I79_020842, Golgi-associated plant pathogenesis-related protein 1 in Cricetulus griseus

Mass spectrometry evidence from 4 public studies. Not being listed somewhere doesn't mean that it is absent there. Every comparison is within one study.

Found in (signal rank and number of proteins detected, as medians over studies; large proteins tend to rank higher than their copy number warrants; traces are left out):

* CHO-K1GS cells; no. 1100 of 4700 (1 study)
* CHO-K1 cells; no. 2400 of 4400 (3 studies, 1700 to 3000)

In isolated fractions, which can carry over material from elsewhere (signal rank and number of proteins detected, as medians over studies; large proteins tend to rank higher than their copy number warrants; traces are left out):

* CHO cells, subcellular fractions pooled; no. 390 of 4600 (1 study)